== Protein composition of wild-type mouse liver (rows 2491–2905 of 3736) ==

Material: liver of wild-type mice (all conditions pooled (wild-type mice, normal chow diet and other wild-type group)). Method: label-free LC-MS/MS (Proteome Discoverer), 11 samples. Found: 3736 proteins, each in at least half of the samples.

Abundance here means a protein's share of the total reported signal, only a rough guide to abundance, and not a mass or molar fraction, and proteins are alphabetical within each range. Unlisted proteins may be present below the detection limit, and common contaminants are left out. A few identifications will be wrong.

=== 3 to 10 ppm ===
• Aars2 Alanine--tRNA ligase, mitochondrial
• Abhd12 Lysophosphatidylserine lipase ABHD12
• Abhd16a Phosphatidylserine lipase ABHD16A
• Abhd6 Monoacylglycerol lipase ABHD6
• Abraxas2 BRISC complex subunit Abraxas 2
• Acox3 Peroxisomal acyl-coenzyme A oxidase 3
• Actl6a Actl6a protein
• Actr1a Alpha-centractin
• Acyp1 Acylphosphatase
• Ada Adenosine deaminase
• Adcy9 Adenylate cyclase type 9
• Add1 Adducin 1 (Alpha)
• Add3 Add3 protein
• Agfg2 Arf-GAP domain and FG repeat-containing protein 2
• Aifm2 Ferroptosis suppressor protein 1
• Aip AH receptor-interacting protein
• Akap9 A-kinase anchor protein 9
• Akr1b10 Aldo-keto reductase family 1, member B10 (aldose reductase)
• Akt1s1 Proline-rich AKT1 substrate 1
• Alg5 Glyco_trans_2-like domain-containing protein
• Ampd2 AMP deaminase 2
• Anapc1 Anaphase-promoting complex subunit 1
• Ap1s1 AP-1 complex subunit sigma-1A
• Apol9b Apolipoprotein L 9b
• Araf Serine/threonine-protein kinase A-Raf
• Arfgef1 Brefeldin A-inhibited guanine nucleotide-exchange protein 1
• Arhgap1 Uncharacterized protein
• Arhgap35 Glucocorticoid receptor DNA binding factor 1
• Arvcf Splicing regulator ARVCF
• Ascc1 Activating signal cointegrator 1 complex subunit 1
• Atp6v1d V-type proton ATPase subunit D
• Atp6v1g1 V-type proton ATPase subunit G
• Atpif1 ATPase inhibitory factor 1
• Bag5 BAG family molecular chaperone regulator 5
• Bag6 Large proline-rich protein BAG6
• Bco2 Carotenoid-cleaving dioxygenase, mitochondrial
• Bcs1l Mitochondrial chaperone BCS1
• Bid BH3-interacting domain death agonist
• Bin1 Bin1 protein
• Bola2 BolA-like protein 2
• Brox BRO1 domain-containing protein BROX
• Bub3 Mitotic checkpoint protein BUB3
• Cavin1 Caveolae-associated protein 1
• Cavin2 Caveolae-associated protein 2
• Cbx3 Cbx3 protein
• Cd2bp2 GYF domain-containing protein
• Cd81 Tetraspanin
• Cdc5l Uncharacterized protein
• Cdh1 Cadherin-1
• Cdh5 Cadherin-5
• Cdk6 Cyclin-dependent kinase 6
• Celf1 CUGBP Elav-like family member 1
• Ces1b Carboxylic ester hydrolase
• Cfi Complement factor I
• Chac2 Putative glutathione-specific gamma-glutamylcyclotransferase 2
• Chmp3 Charged multivesicular body protein 3
• Chtop 2500003M10Rik protein
• Cisd2 CDGSH iron-sulfur domain-containing protein 2
• Ckap4 Cytoskeleton-associated protein 4
• Cldn3 Claudin
• Clns1a Chloride channel, nucleotide-sensitive, 1A
• Coa7 Cytochrome c oxidase assembly factor 7
• Commd9 COMM domain-containing protein 9
• Comtd1 Catechol O-methyltransferase domain-containing protein 1
• Cox7a2l Uncharacterized protein
• Cpsf6 Cleavage and polyadenylation specificity factor subunit 6
• Csnk2a2 Protein kinase domain-containing protein
• Ctbp1 C-terminal-binding protein 1
• Ctsf Cathepsin F
• Ctss Uncharacterized protein
• Cutc Copper homeostasis protein cutC homolog
• Cyp20a1 Cytochrome P450 20A1
• Dag1 Peptidase S72 domain-containing protein
• Dcakd Dephospho-CoA kinase domain-containing protein
• Dctn3 Dynactin subunit 3
• Ddah2 Putative hydrolase DDAH2
• Ddx23 DEAD (Asp-Glu-Ala-Asp) box polypeptide 23
• Ddx42 ATP-dependent RNA helicase DDX42
• Dis3 Exosome complex exonuclease RRP44
• Dnajc2 DnaJ homolog subfamily C member 2
• Dnajc7 Uncharacterized protein
• Dnajc8 DnaJ (Hsp40) homolog, subfamily C, member 8
• Dnph1 5-hydroxymethyl-dUMP N-hydrolase
• Dpp9 Dipeptidyl peptidase 9
• Dtnb Dystrobrevin beta
• Dtymk Thymidylate kinase
• Dusp23 Dual specificity protein phosphatase 23
• Ecm1 Extracellular matrix protein 1
• Ecsit Evolutionarily conserved-signaling intermediate in Toll pathway, mitochondrial
• Eif1 Eukaryotic translation initiation factor 1
• Eif4g3 Eukaryotic translation initiation factor 4 gamma 3
• Elmo3 Engulfment and cell motility protein 3
• Elp1 Elongator complex protein 1
• Emc4 ER membrane protein complex subunit 4
• Epb41l5 Band 4.1-like protein 5
• Epm2aip1 EPM2A-interacting protein 1
• Erh Enhancer of rudimentary homolog
• Esyt2 Extended synaptotagmin-2
• Exoc4 Exocyst complex component 4
• Exoc8 Exocyst complex component 8
• F10 Uncharacterized protein
• F9 F9 protein
• Faf1 FAS-associated factor 1
• Fam210b DUF1279 domain-containing protein
• Fam3c Protein FAM3C
• Fam98c Family with sequence similarity 98, member C
• Farp1 FERM, ARHGEF and pleckstrin domain-containing protein 1
• Fbxo22 F-box only protein 22
• Fbxo6 F-box only protein 6
• Fcsk L-fucose kinase
• Fhit Bis(5'-adenosyl)-triphosphatase
• Fkbp1a Peptidylprolyl isomerase
• Fmo2 Dimethylaniline monooxygenase [N-oxide-forming] 2
• Fn3krp Ketosamine-3-kinase
• Fndc3a Fibronectin type-III domain-containing protein 3A
• Galk2 N-acetylgalactosamine kinase
• Gatd1 Glutamine amidotransferase-like class 1 domain-containing protein 1
• Gbp2 Guanylate-binding protein 2
• Gfpt1 Glutamine--fructose-6-phosphate aminotransferase [isomerizing] 1
• Ggct Gamma-glutamylcyclotransferase
• Ggt5 Glutathione hydrolase 5 proenzyme
• Gigyf2 GRB10-interacting GYF protein 2
• Glg1 Golgi apparatus protein 1
• Gltpd2 Glycolipid transfer protein domain-containing protein 2
• Gm11214 Predicted gene 11214
• Gm4951 Interferon-gamma-inducible GTPase Ifgga2 protein
• Gm7324 Predicted gene 7324
• Gnai3 Guanine nucleotide-binding protein G(i) subunit alpha-3
• Gnaq Guanine nucleotide-binding protein G(q) subunit alpha
• Gnpda1 Glucosamine-6-phosphate deaminase 1
• Grb14 Growth factor receptor bound protein 14
• Gtf2i General transcription factor II-I
• Gtf3c1 B-block_TFIIIC domain-containing protein
• H1-1 Histone H1.1
• Habp4 Intracellular hyaluronan-binding protein 4
• Hcfc1 Host cell factor 1
• Hdac2 Histone deacetylase 2
• Hmgb3 High mobility group box 3
• Hmox1 Uncharacterized protein
• Hnrnpdl Heterogeneous nuclear ribonucleoprotein D-like
• Hras GTPase HRas
• Hs1bp3 HCLS1-binding protein 3
• Htt Huntingtin
• Hypk Huntingtin-interacting protein K
• Igf2r Insulin-like growth factor 2 receptor
• Ik Protein Red
• Insr Tyrosine-protein kinase receptor
• Ipo9 Importin-9
• Isyna1 Inositol-3-phosphate synthase 1
• Itgal Integrin alpha-L
• Jak1 Tyrosine-protein kinase
• Kctd12 BTB/POZ domain-containing protein KCTD12
• Kif1c Kinesin-like protein KIF1C
• Kif21a Uncharacterized protein
• Lamtor3 Ragulator complex protein LAMTOR3
• Larp4b La-related protein 4B
• Lars2 Leucyl-tRNA synthetase, mitochondrial
• Lbr Delta(14)-sterol reductase LBR
• Lcat Phosphatidylcholine-sterol acyltransferase
• Lgals1 Galectin-1
• Lgals3 Galectin
• Lias Lipoyl synthase, mitochondrial
• Lin7c Protein lin-7 homolog C
• Lrrc40 Leucine-rich repeat-containing protein 40
• Lrrc57 Uncharacterized protein
• Ltf Lactotransferrin
• Lzic Protein LZIC
• Magohb Protein mago nashi homolog 2
• Map2k4 Protein kinase domain-containing protein
• Mapk9 Mitogen-activated protein kinase
• Mcur1 Mitochondrial calcium uniporter regulator 1
• Mib1 Mib1 protein
• Micos13 MICOS complex subunit MIC13
• Mpdu1 Mannose-P-dolichol utilization defect 1 protein
• Mrpl14 Large ribosomal subunit protein uL14m
• Mrpl16 Large ribosomal subunit protein uL16m
• Mrpl2 39S ribosomal protein L2, mitochondrial
• Mrpl21 Large ribosomal subunit protein bL21m
• Mrpl44 Large ribosomal subunit protein mL44
• Mrpl45 Large ribosomal subunit protein mL45
• Mrpl48 39S ribosomal protein L48, mitochondrial
• Mrpl50 Large ribosomal subunit protein mL50
• Mrpl58 Large ribosomal subunit protein mL62
• Mrps10 Small ribosomal subunit protein uS10m
• Mrps17 Small ribosomal subunit protein uS17m
• Mrps2 Small ribosomal subunit protein uS2m
• Mrps25 MFLJ00023 protein
• Msrb2 Methionine-R-sulfoxide reductase B2, mitochondrial
• Mtrex Uncharacterized protein
• Mvd Diphosphomevalonate decarboxylase
• Myh10 Myosin-10
• Myh14 Myosin-14
• Myo1d Unconventional myosin-Id
• Naa10 N-alpha-acetyltransferase 10
• Nagk N-acetyl-D-glucosamine kinase
• Napg Gamma-soluble NSF attachment protein
• Nat8f5 Probable N-acetyltransferase family 8 member 5
• Nck1 SH2/SH3 adapter protein Nck1
• Ndufaf3 NADH dehydrogenase [ubiquinone] 1 alpha subcomplex assembly factor 3
• Ndufaf7 Protein arginine methyltransferase NDUFAF7, mitochondrial
• Ndufv3 NADH dehydrogenase [ubiquinone] flavoprotein 3, mitochondrial
• Necap1 NECAP endocytosis associated 1
• Ngly1 Peptide-N(4)-(N-acetyl-beta-glucosaminyl)asparagine amidase
• Nhlrc3 NHL repeat-containing protein 3
• Nhp2 H/ACA ribonucleoprotein complex subunit 2
• Nif3l1 NIF3-like protein 1
• Ninj1 Ninjurin 1
• Nlrx1 NLR family member X1
• Nmi N-myc-interactor
• Nnmt Nicotinamide N-methyltransferase
• Nol6 Nucleolar protein 6
• Nolc1 Nucleolar and coiled-body phosphoprotein 1
• Nt5c2 Cytosolic purine 5'-nucleotidase
• Nt5c3a Cytosolic 5'-nucleotidase 3A
• Nubp2 Cytosolic Fe-S cluster assembly factor NUBP2
• Nubpl Iron-sulfur cluster transfer protein NUBPL
• Nudt14 Uridine diphosphate glucose pyrophosphatase NUDT14
• Nudt4 Nudt4 protein
• Nudt5 ADP-sugar pyrophosphatase
• Numb Numb protein
• Nup133 Nuclear pore complex protein Nup133
• Nup160 Nuclear pore complex protein Nup160
• Nxf1 Nuclear RNA export factor 1
• Oasl1 2'-5'-oligoadenylate synthase-like protein 1
• Osbpl8 Oxysterol-binding protein-related protein 8
• Osbpl9 Oxysterol-binding protein
• Otud6b Deubiquitinase OTUD6B
• Pabpn1 Polyadenylate-binding protein 2
• Parp12 Protein mono-ADP-ribosyltransferase PARP12
• Parp14 Protein mono-ADP-ribosyltransferase PARP14
• Parp3 Protein mono-ADP-ribosyltransferase PARP3
• Pcnp PEST proteolytic signal-containing nuclear protein
• Pdcd10 Programmed cell death protein 10
• Pds5a Sister chromatid cohesion protein PDS5 homolog A
• Pef1 Peflin
• Pex26 Peroxisome assembly protein 26
• Pex3 Peroxisomal biogenesis factor 3
• Pigs Uncharacterized protein
• Pik3ap1 Phosphoinositide 3-kinase adapter protein 1
• Pin1 Peptidyl-prolyl cis-trans isomerase
• Pin4 Peptidyl-prolyl cis-trans isomerase NIMA-interacting 4
• Pld3 5'-3' exonuclease PLD3
• Pld4 5'-3' exonuclease PLD4
• Pnkd Probable hydrolase PNKD
• Poglut3 Protein O-glucosyltransferase 3
• Poldip3 Polymerase delta-interacting protein 3
• Polr2e Uncharacterized protein
• Ppip5k2 Inositol hexakisphosphate and diphosphoinositol-pentakisphosphate kinase 2
• Ppl Periplakin
• Ppme1 Protein phosphatase methylesterase 1
• Ppp1r12c Protein phosphatase 1 regulatory subunit 12C
• Ppp1r21 Protein phosphatase 1 regulatory subunit 21
• Ppp2r1b Serine/threonine-protein phosphatase 2A 65 kDa regulatory subunit A beta isoform
• Ppp4r3a Serine/threonine-protein phosphatase 4 regulatory subunit 3A
• Ppp6r3 Serine/threonine-protein phosphatase 6 regulatory subunit 3
• Prcp Lysosomal Pro-X carboxypeptidase
• Prkacb cAMP-dependent protein kinase catalytic subunit beta
• Prrc2c Protein PRRC2C
• Prune1 Exopolyphosphatase PRUNE1
• Psmd10 26S proteasome non-ATPase regulatory subunit 10
• Psph Phosphoserine phosphatase
• Ptdss1 Phosphatidylserine synthase 1
• Ptgs1 Uncharacterized protein
• Pygb Alpha-1,4 glucan phosphorylase
• Q3UWH9 Peptidyl-prolyl cis-trans isomerase
• Q3V455 Nicotinamide-nucleotide adenylyltransferase
• Q60842 Chromosome 24p3
• Q80X54 Snx4 protein
• Q8CEX1 CHCH domain-containing protein
• Q9CYS6 Uncharacterized protein C2orf72 homolog
• Qki KH domain-containing RNA-binding protein QKI
• Rab35 Ras-related protein Rab-35
• Rab43 Ras-related protein Rab-43
• Rab4b RAB4B, member RAS oncogene family
• Rabac1 Prenylated Rab acceptor protein 1
• Rabgap1 Rab GTPase-activating protein 1
• Rabggta Geranylgeranyl transferase type-2 subunit alpha
• Rabggtb Geranylgeranyl transferase type-2 subunit beta
• Rae1 mRNA export factor
• Rap1gds1 Rap1 GTPase-GDP dissociation stimulator 1
• Rap2c Ras-related protein Rap-2c
• Rcc1 Regulator of chromosome condensation
• Relch RAB11-binding protein RELCH
• Rex1bd Required for excision 1-B domain-containing protein
• Rhog Uncharacterized protein
• Rhot1 Mitochondrial Rho GTPase 1
• Rilp Rab interacting lysosomal protein
• Rnf114 E3 ubiquitin-protein ligase RNF114
• Rnps1 RNA-binding protein with serine-rich domain 1
• Rpl36a-ps1 Ribosomal protein L36A, pseudogene 1
• Rufy1 RUN and FYVE domain-containing protein 1
• S100a6 Protein S100-A6
• Saa1 Serum amyloid A-1 protein
• Sars2 Serine--tRNA ligase, mitochondrial
• Sat2 Thialysine N-epsilon-acetyltransferase
• Sbf1 Myotubularin-related protein 5
• Sdf2 Stromal cell-derived factor 2
• Sdhd Succinate dehydrogenase [ubiquinone] cytochrome b small subunit, mitochondrial
• Sdsl Serine dehydratase-like
• Sec16b Protein transport protein Sec16B
• Sec24b Sec24b protein
• Septin10 Septin-10
• Serpina3n Serine protease inhibitor A3N
• Serpind1 Serine (Or cysteine) peptidase inhibitor, clade D, member 1
• Setd3 Actin-histidine N-methyltransferase
• Sf3a2 Splicing factor 3A subunit 2
• Sf3b4 Splicing factor 3B subunit 4
• Sf3b6 Splicing factor 3B subunit 6
• Sh3bgrl3 SH3 domain-binding glutamic acid-rich-like protein 3
• Sigmar1 Sigma non-opioid intracellular receptor 1
• Slc12a7 Solute carrier family 12, member 7
• Slc16a2 Slc16a2 protein
• Slc25a21 Mitochondrial 2-oxodicarboxylate carrier
• Slc25a25 Mitochondrial adenyl nucleotide antiporter SLC25A25
• Slc25a45 Solute carrier family 25 member 45
• Slc35d1 Nucleotide sugar transporter SLC35D1
• Slirp SRA stem-loop-interacting RNA-binding protein, mitochondrial
• Smarca2 SWI/SNF-related matrix-associated actin-dependent regulator of chromatin subfamily A member 2
• Snap47 Synaptosomal-associated protein 47
• Snrpb2 U2 small nuclear ribonucleoprotein B''
• Sntb2 Syntrophin, basic 2
• Snx27 Sorting nexin-27
• Snx7 Sorting nexin-7
• Snx9 Sorting nexin-9
• Sod3 Superoxide dismutase
• Sphk2 Sphingosine kinase 2
• Srp14 Signal recognition particle 14 kDa protein
• Srsf10 RRM domain-containing protein
• Stab1 Stabilin-1
• Stx17 Syntaxin-17
• Stx2 t-SNARE coiled-coil homology domain-containing protein
• Stxbp2 Syntaxin binding protein Munc18-2
• Supv3l1 ATP-dependent RNA helicase SUPV3L1, mitochondrial
• Svil Supervillin
• Tap1 Antigen peptide transporter 1
• Tap2 Uncharacterized protein
• Tcea3 Transcription elongation factor A protein 3
• Tgfbi Transforming growth factor, beta induced
• Tha1 L-threonine aldolase
• Thtpa Thiamine-triphosphatase
• Timm22 Mitochondrial import inner membrane translocase subunit Tim22
• Timmdc1 Complex I assembly factor TIMMDC1, mitochondrial
• Tjp3 Tight junction protein 3
• Tmem11 Transmembrane protein 11, mitochondrial
• Tmem126b Complex I assembly factor TMEM126B, mitochondrial
• Tmx2 Thioredoxin-related transmembrane protein 2
• Tmx3 Protein disulfide-isomerase TMX3
• Tnc Tenascin
• Tnpo3 Transportin-3
• Tomm5 Mitochondrial import receptor subunit TOM5 homolog
• Top1 DNA topoisomerase 1
• Tppp Uncharacterized protein
• Trappc5 Trafficking protein particle complex subunit 5
• Trmt112 Multifunctional methyltransferase subunit TRM112-like protein
• Tsr2 Pre-rRNA-processing protein TSR2 homolog
• Txlna Uncharacterized protein
• Tysnd1 Peroxisomal leader peptide-processing protease
• Uap1 UDP-N-acetylhexosamine pyrophosphorylase
• Uba6 Ubiquitin-like modifier-activating enzyme 6
• Ube2g2 Ubc7p homolog
• Ube2h Ubiquitin-conjugating enzyme E2 H
• Ube2m NEDD8-conjugating enzyme Ubc12
• Ublcp1 Ubiquitin-like domain-containing CTD phosphatase 1
• Ufsp2 Ufm1-specific protease 2
• Uhrf1bp1 UHRF1 (ICBP90)-binding protein 1
• Vars2 Valine--tRNA ligase, mitochondrial
• Vbp1 Prefoldin subunit 3
• Vps11 Vacuolar protein sorting-associated protein 11 homolog
• Vps13d Vacuolar protein sorting 13D
• Vps28 Vacuolar protein sorting-associated protein 28 homolog
• Vps45 Uncharacterized protein
• Vti1b Vesicle transport through interaction with t-SNAREs 1B homolog
• Washc5 WASH complex subunit 5
• Wasl Actin nucleation-promoting factor WASL
• Xrcc5 X-ray repair cross-complementing protein 5
• Xrcc6 X-ray repair cross-complementing protein 6
• Yes1 Tyrosine-protein kinase
• Zfp326 Zinc finger protein 326
• Znfx1 NFX1-type zinc finger-containing protein 1
• Znrf2 E3 ubiquitin-protein ligase ZNRF2

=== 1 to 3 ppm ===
• Abcd2 ATP-binding cassette sub-family D member 2
• Akap13 A-kinase anchor protein 13
• Ascc2 CUE domain-containing protein
• Atpsckmt ATP synthase subunit C lysine N-methyltransferase
• C2cd2l Phospholipid transfer protein C2CD2L
• Cenpv Centromere protein V
• Commd7 Commd7 protein
• Crp Pentaxin
• Cyrib CYFIP-related Rac1 interactor B
• Efr3a Protein EFR3 homolog A
• Ehd4 EH-domain containing 4-KJR
• Ergic3 Endoplasmic reticulum-Golgi intermediate compartment protein 3
• Errfi1 ERBB receptor feedback inhibitor 1
• Gm42957 Predicted gene 42957
• Hnrnph1 Heterogeneous nuclear ribonucleoprotein H
• Kank1 KN motif and ankyrin repeat domains 1
• Lrrfip1 Leucine-rich repeat flightless-interacting protein 1
• Mcrip2 MAPK regulated corepressor interacting protein 2
• Mrpl47 Large ribosomal subunit protein uL29m
• Mrps14 28S ribosomal protein S14, mitochondrial
• Nceh1 Neutral cholesterol ester hydrolase 1
• ND1 NADH-ubiquinone oxidoreductase chain 1
• Ndufaf6 NADH dehydrogenase (ubiquinone) complex I, assembly factor 6
• Odr4 Protein odr-4 homolog
• Osgep Probable tRNA N6-adenosine threonylcarbamoyltransferase
• Rab24 Ras-related protein Rab-24
• Rwdd1 RWD domain-containing protein 1
• Sh3gl1 Uncharacterized protein
• Slc1a2 Amino acid transporter
• Snw1 SNW domain-containing protein 1
• Tbcb Tubulin-folding cofactor B
• Timm21 Uncharacterized protein
• Tns2 Tensin-2
• Triobp TRIO and F-actin-binding protein
• Uba7 Ubiquitin-like modifier-activating enzyme 7